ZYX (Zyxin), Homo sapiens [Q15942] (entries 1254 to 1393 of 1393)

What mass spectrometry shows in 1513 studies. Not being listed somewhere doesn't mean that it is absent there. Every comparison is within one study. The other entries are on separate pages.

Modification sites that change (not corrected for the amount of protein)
- S143 phosphorylation (Q15942): differentiated adipocytes (solvent) vs preadipocytes [differentiated human SGBS adipocytes at day 12 vs human SGBS preadipocytes]: 4.9x lower (n=4)
- S143 phosphorylation (Q15942): SCF (8 min) vs untreated [human skin-derived mast cells cultured from skin]: quantified only in SCF 8 min (n=3)
- S143 phosphorylation (Q15942): SCF (30 min) vs untreated [human skin-derived mast cells cultured from skin]: quantified only in SCF 30 min (n=3)
- S143 phosphorylation (Q15942): SCF (8 min) vs untreated [human skin-derived mast cells cultured from foreskin tissue]: quantified only in SCF 8 min (n=3)
- S143 phosphorylation (Q15942): SCF (30 min) vs untreated [human skin-derived mast cells cultured from foreskin tissue]: quantified only in SCF 30 min (n=3)
- S143 phosphorylation (Q15942): trametinib (1 µM, 2 h) vs DMSO [human WM239a melanoma cells stably expressing BRAF V600E]: 10x lower (n=4)
- S143 phosphorylation (Q15942): 100 nM trametinib (2 h) vs DMSO [human WM239a melanoma cells stably transfected with empty vector]: 5.9x lower (n=4)
- S15 phosphorylation (Q15942): 10% serum (10 min) vs untreated [human DLD-1 cells]: 3x lower (n=4)
- S169 phosphorylation (Q15942): 8 days vs 0 min of differentiation [human pluripotent stem cells differentiating into cerebral organoids]: 1.5x lower (n=4)
- S240 phosphorylation (Q15942): 10% serum (10 min) vs untreated [human ML-1 cells]: 5.4x higher (n=4)
- S258 phosphorylation (Q15942): CRP-XL (10 µg/ml, 5 min) vs resting [washed blood platelets from healthy adult volunteers]: 2.1x lower (n=5)
- S258 phosphorylation (Q15942): DYRK1B-SFB overexpression (doxycycline, 36 h) vs DYRK1B control line [human RPE1 epithelial cells]: 1.5x higher (n=2)
- S258 phosphorylation (Q15942): SCF (8 min) vs untreated [human skin-derived mast cells cultured from skin]: 11x lower (n=3)
- S259 phosphorylation (Q15942): RICTOR shRNA vs scrambled shRNA, both not irradiated [human ACHN kidney cancer cells with RICTOR shRNA vs human ACHN kidney cancer cells with scrambled shRNA]: 2x lower (n=4)
- S259 phosphorylation (Q15942): CRP-XL (10 µg/ml, 5 min) vs resting [washed blood platelets from healthy adult volunteers]: 2.3x lower (n=5)
- S259 phosphorylation (Q15942): 10% serum (10 min) vs untreated [human cardiac myocytes (HCM) in culture]: 4.3x lower (n=4)
- S259 phosphorylation (Q15942): prostaglandin E2 vs untreated [human primary CD8+ T cells]: 2.9x lower (n=5)
- S259 phosphorylation (Q15942): 10% serum (10 min) vs untreated [human HaCaT cells]: 5.3x lower (n=4)
- S259 phosphorylation (Q15942): Salmonella infection (30 min) vs uninfected [human HCT116 cells]: 3.8x lower (n=3)
- S259 phosphorylation (Q15942): Salmonella infection (2 h) vs uninfected [human HCT116 cells]: 2.6x lower (n=3)
- S259 phosphorylation (Q15942): 10% serum (10 min) vs untreated [human ML-1 cells]: 3.3x lower (n=4)
- S259 phosphorylation (Q15942): DYRK1B-SFB overexpression (doxycycline, 36 h) vs DYRK1B control line [human RPE1 epithelial cells]: 1.8x higher (n=2)
- S259 phosphorylation (Q15942): 2 µM rosiglitazone vs solvent control [differentiated human SGBS adipocytes at day 12]: 2.7x lower (n=4)
- S259 phosphorylation (Q15942): SCF (8 min) vs untreated [human skin-derived mast cells cultured from skin]: 2.4x lower (n=3)
- S259 phosphorylation (Q15942): SCF (30 min) vs untreated [human skin-derived mast cells cultured from skin]: 3.1x lower (n=3)
- S259 phosphorylation (Q15942): SCF (8 min) vs untreated [human skin-derived mast cells cultured from foreskin tissue]: 2.4x lower (n=3)
- S259 phosphorylation (Q15942): SCF (30 min) vs untreated [human skin-derived mast cells cultured from foreskin tissue]: 3.1x lower (n=3)
- S259 phosphorylation (Q15942): 1 day vs 0 min of differentiation [human pluripotent stem cells differentiating into cerebral organoids]: 1.3x lower (n=4)
- S259 phosphorylation (Q15942): 4 days vs 0 min of differentiation [human pluripotent stem cells differentiating into cerebral organoids]: 1.5x lower (n=4)
- S259 phosphorylation (Q15942): 8 days vs 0 min of differentiation [human pluripotent stem cells differentiating into cerebral organoids]: 1.3x lower (n=4)
- S267 phosphorylation (Q15942): hypoxia and glucose deprivation vs normoxia and glucose-replete [human 5637 bladder cancer cells]: 1.8x lower (n=3)
- S267 phosphorylation (Q15942): 10% serum (10 min) vs untreated [human HaCaT cells]: 1.6x lower (n=4)
- S267 phosphorylation (Q15942): 14H SGK inhibitor vs DMSO, both with IGF1 [human HEK293 cells]: 1.5x lower (n=3)
- S267 phosphorylation (Q15942): activation for 18 h vs unstimulated [human Jurkat T cells]: 2.8x higher (n=3)
- S267 phosphorylation (Q15942): 500 nM HSND80 (24 h) vs DMSO [human MDA-MB-231 breast cancer cells]: 2.2x lower (n=4)
- S267 phosphorylation (Q15942): MRTX1257 (24 h) vs DMSO [human MIA PaCa-2 pancreatic cancer cells]: 1.7x lower (n=4)
- S267 phosphorylation (Q15942): z-VAD-FMK added to carfilzomib vs carfilzomib alone [human MM.1S multiple myeloma cells]: 2.3x higher (n=3)
- S267 phosphorylation (Q15942): cisplatin for 24 h vs untreated, V5 control cells [human OVCAR5 ovarian cancer cells]: 2.6x lower (n=4)
- S267 phosphorylation (Q15942): vvDD-IL2 vaccinia virus infection vs mock [human PANC-1 pancreatic carcinoma cells]: 1.5x lower (n=4)
- S267 phosphorylation (Q15942): DYRK1B-SFB overexpression (doxycycline, 36 h) vs DYRK1B control line [human RPE1 epithelial cells]: 1.5x lower (n=2)
- S267 phosphorylation (Q15942): DYRK1A(WT)-SFB overexpression vs parental [human RPE-1 retinal pigment epithelial cells]: 1.5x lower (n=4)
- S267 phosphorylation (Q15942): 2 µM rosiglitazone vs solvent control [differentiated human SGBS adipocytes at day 12]: 3.3x lower (n=4)
- S267 phosphorylation (Q15942): SCF (8 min) vs untreated [human skin-derived mast cells cultured from skin]: 2.1x lower (n=3)
- S267 phosphorylation (Q15942): SCF (8 min) vs untreated [human skin-derived mast cells cultured from foreskin tissue]: 2.1x lower (n=3)
- S267 phosphorylation (Q15942): 4 days vs 0 min of differentiation [human pluripotent stem cells differentiating into cerebral organoids]: 1.5x lower (n=4)
- S267 phosphorylation (Q15942): 8 days vs 0 min of differentiation [human pluripotent stem cells differentiating into cerebral organoids]: 1.5x lower (n=4)
- S267 phosphorylation (Q15942): LB-100 (4 µM, 12 h) vs untreated [human SW-480 colorectal adenocarcinoma cells]: 1.7x higher (n=4)
- S267 phosphorylation (Q15942): lipid-tethered Siglec-9 glycopolypeptide vs vehicle, both with LPS for 5 min [CMAS knockout THP-1 macrophages stimulated with LPS]: 2x higher (n=3)
- S267 phosphorylation (Q15942): 10 µM ALGERNON (72 h) vs untreated [human U251 glioblastoma cells]: 2x higher (n=4)
- S278 phosphorylation (Q15942): 2 µM rosiglitazone vs solvent control [differentiated human SGBS adipocytes at day 12]: 5.6x lower (n=4)
- S281 phosphorylation (Q15942): hypoxia and glucose deprivation vs normoxia and glucose-replete [human 5637 bladder cancer cells]: 5.5x lower (n=3)
- S281 phosphorylation (Q15942): CRP-XL (10 µg/ml, 5 min) vs resting [washed blood platelets from healthy adult volunteers]: 1.5x higher (n=5)
- S281 phosphorylation (Q15942): Salmonella infection (30 min) vs uninfected [human HCT116 cells]: 1.7x lower (n=3)
- S281 phosphorylation (Q15942): monkeypox virus infection (24 h) vs mock [human foreskin fibroblast HFF-1 cells]: 2.6x lower (n=5)
- S281 phosphorylation (Q15942): MRTX1257 (24 h) vs DMSO [human MIA PaCa-2 pancreatic cancer cells]: 2.6x lower (n=4)
- S281 phosphorylation (Q15942): vvDD-IL2 vaccinia virus infection vs mock [human PANC-1 pancreatic carcinoma cells]: 2.1x lower (n=4)
- S281 phosphorylation (Q15942): DYRK1B-SFB overexpression (doxycycline, 36 h) vs DYRK1B control line [human RPE1 epithelial cells]: 2.1x lower (n=2)
- S281 phosphorylation (Q15942): DYRK1A(WT)-SFB overexpression vs parental [human RPE-1 retinal pigment epithelial cells]: 1.6x lower (n=4)
- S281 phosphorylation (Q15942): kinase-dead DYRK1A(K188R)-SFB vs wild-type DYRK1A-SFB overexpression [human RPE-1 retinal pigment epithelial cells]: 2.1x higher (n=4)
- S281 phosphorylation (Q15942): 2 µM rosiglitazone vs solvent control [differentiated human SGBS adipocytes at day 12]: 2.3x lower (n=4)
- S281 phosphorylation (Q15942): differentiated adipocytes (solvent) vs preadipocytes [differentiated human SGBS adipocytes at day 12 vs human SGBS preadipocytes]: 1.8x lower (n=4)
- S281 phosphorylation (Q15942): SCF (30 min) vs untreated [human skin-derived mast cells cultured from skin]: 1.9x higher (n=3)
- S281 phosphorylation (Q15942): SCF (30 min) vs untreated [human skin-derived mast cells cultured from foreskin tissue]: 1.9x higher (n=3)
- S281 phosphorylation (Q15942): 4 days vs 0 min of differentiation [human pluripotent stem cells differentiating into cerebral organoids]: 1.6x lower (n=4)
- S281 phosphorylation (Q15942): 8 days vs 0 min of differentiation [human pluripotent stem cells differentiating into cerebral organoids]: 1.9x lower (n=4)
- S281 phosphorylation (Q15942): LB-100 (4 µM, 12 h) vs untreated [human SW-480 colorectal adenocarcinoma cells]: 1.7x higher (n=4)
- S281 phosphorylation (Q15942): lipid-tethered Siglec-9 glycopolypeptide vs vehicle, both with LPS for 5 min [CMAS knockout THP-1 macrophages stimulated with LPS]: 1.4x higher (n=3)
- S281 phosphorylation (Q15942): 10 µM ALGERNON (72 h) vs untreated [human U251 glioblastoma cells]: 2.1x higher (n=4)
- S288 phosphorylation (Q15942): CT45 siRNA vs control siRNA, untreated [human 59M ovarian cancer cells]: 1.6x higher (n=4)
- S288 phosphorylation (Q15942): CT45 siRNA vs control siRNA, carboplatin [human 59M ovarian cancer cells]: 2x higher (n=4)
- S288 phosphorylation (Q15942): cisplatin for 24 h vs untreated, V5-CT45 cells [human OVCAR5 ovarian cancer cells]: 3.2x higher (n=4)
- S290 phosphorylation (Q15942): CT45 siRNA vs control siRNA, carboplatin [human 59M ovarian cancer cells]: 2.2x higher (n=4)
- S290 phosphorylation (Q15942): SCF (30 min) vs untreated [human skin-derived mast cells cultured from skin]: 1.9x lower (n=3)
- S290 phosphorylation (Q15942): SCF (30 min) vs untreated [human skin-derived mast cells cultured from foreskin tissue]: 1.9x lower (n=3)
- S303 phosphorylation (Q15942): CRP-XL (10 µg/ml, 5 min) vs resting [washed blood platelets from healthy adult volunteers]: 2.4x higher (n=5)
- S303 phosphorylation (Q15942): okadaic acid vs untreated [human retinal pigment epithelial cells]: 2x higher (n=3)
- S303 phosphorylation (Q15942): 2 µM rosiglitazone vs solvent control [differentiated human SGBS adipocytes at day 12]: 3.3x lower (n=4)
- S308 phosphorylation (Q15942): CRP-XL (10 µg/ml, 5 min) vs resting [washed blood platelets from healthy adult volunteers]: 1.6x higher (n=5)
- S308 phosphorylation (Q15942): Salmonella infection (30 min) vs uninfected [human HCT116 cells]: 1.7x lower (n=3)
- S308 phosphorylation (Q15942): monkeypox virus infection (12 h) vs mock [human foreskin fibroblast HFF-1 cells]: 2x lower (n=5)
- S308 phosphorylation (Q15942): monkeypox virus infection (24 h) vs mock [human foreskin fibroblast HFF-1 cells]: 1.9x lower (n=5)
- S308 phosphorylation (Q15942): cisplatin for 24 h vs untreated, V5-CT45 cells [human OVCAR5 ovarian cancer cells]: 1.6x lower (n=4)
- S308 phosphorylation (Q15942): DYRK1A(WT)-SFB overexpression vs parental [human RPE-1 retinal pigment epithelial cells]: 1.6x higher (n=4)
- S308 phosphorylation (Q15942): kinase-dead DYRK1A(K188R)-SFB vs wild-type DYRK1A-SFB overexpression [human RPE-1 retinal pigment epithelial cells]: 1.5x lower (n=4)
- S308 phosphorylation (Q15942): 2 µM rosiglitazone vs solvent control [differentiated human SGBS adipocytes at day 12]: 3.2x lower (n=4)
- S308 phosphorylation (Q15942): lipid-tethered Siglec-9 glycopolypeptide vs vehicle, both with LPS for 5 min [CMAS knockout THP-1 macrophages stimulated with LPS]: 1.3x lower (n=3)
- S308 phosphorylation (Q15942): 10 µM ALGERNON (72 h) vs untreated [human U251 glioblastoma cells]: 2.1x higher (n=4)
- S313 phosphorylation (Q15942): 2 µM rosiglitazone vs solvent control [differentiated human SGBS adipocytes at day 12]: 3.1x lower (n=4)
- S344 phosphorylation (Q15942): SARS-CoV-2 infection (24 h) vs mock [human A549-ACE2 cells]: 2.3x higher (n=3)
- S344 phosphorylation (Q15942): 30 min anti-IgM stimulation vs unstimulated, both with DMSO solvent [human BL-2 Burkitt lymphoma cells]: 2.5x higher (n=2)
- S344 phosphorylation (Q15942): CRP-XL (10 µg/ml, 5 min) vs resting [washed blood platelets from healthy adult volunteers]: 2.4x higher (n=5)
- S344 phosphorylation (Q15942): 10% serum (10 min) vs untreated [human cardiac myocytes (HCM) in culture]: 2x higher (n=4)
- S344 phosphorylation (Q15942): 10% serum (10 min) vs untreated [human DLD-1 cells]: 1.9x higher (n=4)
- S344 phosphorylation (Q15942): MRTX1257 (24 h) vs DMSO [human NCI-H358 lung cancer cells]: 2.1x lower (n=4)
- S344 phosphorylation (Q15942): 10% serum (10 min) vs untreated [human HaCaT cells]: 1.6x higher (n=4)
- S344 phosphorylation (Q15942): monkeypox virus infection (12 h) vs mock [human foreskin fibroblast HFF-1 cells]: 2.1x higher (n=5)
- S344 phosphorylation (Q15942): monkeypox virus infection (24 h) vs mock [human foreskin fibroblast HFF-1 cells]: 2.3x higher (n=5)
- S344 phosphorylation (Q15942): activation for 15 min vs unstimulated [human Jurkat T cells]: 2.7x higher (n=3)
- S344 phosphorylation (Q15942): activation for 6 h vs unstimulated [human Jurkat T cells]: 4.6x higher (n=3)
- S344 phosphorylation (Q15942): activation for 18 h vs unstimulated [human Jurkat T cells]: 4.6x higher (n=3)
- S344 phosphorylation (Q15942): overnight delay vs direct processing, both snap-frozen [mononuclear cells from acute myeloid leukemia patient blood, snap-frozen]: 2.6x higher (n=2)
- S344 phosphorylation (Q15942): MRTX1257 (24 h) vs DMSO [human MIA PaCa-2 pancreatic cancer cells]: 1.5x lower (n=4)
- S344 phosphorylation (Q15942): lapatinib (24 h) vs DMSO [human OE19 oesophageal adenocarcinoma cells]: 1.9x lower (n=3)
- S344 phosphorylation (Q15942): cisplatin for 24 h vs untreated, V5-CT45 cells [human OVCAR5 ovarian cancer cells]: 1.9x lower (n=4)
- S344 phosphorylation (Q15942): USP7 inhibitor (2 h) vs untreated [human retinal pigment epithelial cells]: 1.5x higher (n=3)
- S344 phosphorylation (Q15942): USP7 inhibitor (4 h) vs untreated [human retinal pigment epithelial cells]: 1.4x higher (n=2)
- S344 phosphorylation (Q15942): okadaic acid vs untreated [human retinal pigment epithelial cells]: 1.4x higher (n=3)
- S344 phosphorylation (Q15942): 2 µM rosiglitazone vs solvent control [differentiated human SGBS adipocytes at day 12]: 1.6x lower (n=4)
- S344 phosphorylation (Q15942): differentiated adipocytes (solvent) vs preadipocytes [differentiated human SGBS adipocytes at day 12 vs human SGBS preadipocytes]: 2.6x lower (n=4)
- S344 phosphorylation (Q15942): trametinib pretreatment vs no inhibitor, both stimulated with BDNF for 45 min [human SH-SY5Y neuroblastoma cells stably expressing TrkB]: 1.9x lower (n=3)
- S344 phosphorylation (Q15942): SCF (8 min) vs untreated [human skin-derived mast cells cultured from skin]: 4.6x higher (n=3)
- S344 phosphorylation (Q15942): SCF (30 min) vs untreated [human skin-derived mast cells cultured from skin]: 13x higher (n=3)
- S344 phosphorylation (Q15942): SCF (8 min) vs untreated [human skin-derived mast cells cultured from foreskin tissue]: 5.7x higher (n=3)
- S344 phosphorylation (Q15942): SCF (30 min) vs untreated [human skin-derived mast cells cultured from foreskin tissue]: 13x higher (n=3)
- S344 phosphorylation (Q15942): 4 days vs 0 min of differentiation [human pluripotent stem cells differentiating into cerebral organoids]: 1.6x lower (n=4)
- S344 phosphorylation (Q15942): 8 days vs 0 min of differentiation [human pluripotent stem cells differentiating into cerebral organoids]: 1.6x lower (n=4)
- S344 phosphorylation (Q15942): LB-100 (4 µM, 12 h) vs untreated [human SW-480 colorectal adenocarcinoma cells]: 1.9x higher (n=4)
- S344 phosphorylation (Q15942): hypoxia and glucose deprivation vs normoxia and glucose-replete [human T24 bladder cancer cells]: 2.6x lower (n=3)
- S344 phosphorylation (Q15942): lipid-tethered Siglec-9 glycopolypeptide vs vehicle, both with LPS for 5 min [CMAS knockout THP-1 macrophages stimulated with LPS]: 4x higher (n=3)
- S344 phosphorylation (Q15942): 10 µM L41 (72 h) vs untreated [human U251 glioblastoma cells]: 1.6x lower (n=4)
- S344 phosphorylation (Q15942): 10 µM ALGERNON (72 h) vs untreated [human U251 glioblastoma cells]: 1.9x higher (n=4)
- S344 phosphorylation (Q15942): trametinib (1 µM, 2 h) vs DMSO [human WM239a melanoma cells stably expressing BRAF V600E]: 3.4x lower (n=4)
- S44 phosphorylation (Q15942): 10% serum (10 min) vs untreated [human cardiac myocytes (HCM) in culture]: 5x lower (n=4)
- S505 phosphorylation (Q15942): 10% serum (10 min) vs untreated [human cardiac myocytes (HCM) in culture]: 12x lower (n=4)
- S7 phosphorylation (Q15942): 10% serum (10 min) vs untreated [human BT-474 cells]: 2x higher (n=4)
- S7 phosphorylation (Q15942): 10% serum (10 min) vs untreated [human cardiac myocytes (HCM) in culture]: 1.9x higher (n=4)
- T270 phosphorylation (Q15942): CT45 siRNA vs control siRNA, untreated [human 59M ovarian cancer cells]: 1.9x higher (n=4)
- T270 phosphorylation (Q15942): 10% serum (10 min) vs untreated [human cardiac myocytes (HCM) in culture]: 3.5x higher (n=4)
- T270 phosphorylation (Q15942): vvDD-IL2 vaccinia virus infection vs mock [human PANC-1 pancreatic carcinoma cells]: 2.3x lower (n=4)
- T270 phosphorylation (Q15942): 2 µM rosiglitazone vs solvent control [differentiated human SGBS adipocytes at day 12]: quantified only in rosiglitazone (n=4)
- T270 phosphorylation (Q15942): differentiated adipocytes (solvent) vs preadipocytes [differentiated human SGBS adipocytes at day 12 vs human SGBS preadipocytes]: quantified only in preadipocytes (n=4)
- T270 phosphorylation (Q15942): 1Ins analog (10 nM, 15 min) vs unstimulated [human SH-SY5Y neuroblastoma cells, serum-starved for 4 h]: 2.1x higher (n=6)
- T270 phosphorylation (Q15942): 10 µM L41 (72 h) vs untreated [human U251 glioblastoma cells]: 1.5x lower (n=4)
- T270 phosphorylation (Q15942): 10 µM ALGERNON (72 h) vs untreated [human U251 glioblastoma cells]: 2.4x higher (n=4)
- T274 phosphorylation (Q15942): CT45 siRNA vs control siRNA, carboplatin [human 59M ovarian cancer cells]: 2.6x higher (n=4)
- T274 phosphorylation (Q15942): Salmonella infection (30 min) vs uninfected [human HCT116 cells]: 3.2x lower (n=3)
- T274 phosphorylation (Q15942): Salmonella infection (2 h) vs uninfected [human HCT116 cells]: 4.9x lower (n=3)
- T306 phosphorylation (Q15942): 2 µM rosiglitazone vs solvent control [differentiated human SGBS adipocytes at day 12]: 3.1x lower (n=4)
- Y172 phosphotyrosine (Q15942): CRP-XL (10 µg/ml, 5 min) vs resting [washed blood platelets from healthy adult volunteers]: 1.9x higher (n=5)
- Y316 phosphotyrosine (Q15942): CRP-XL (10 µg/ml, 5 min) vs resting [washed blood platelets from healthy adult volunteers]: 1.4x higher (n=5)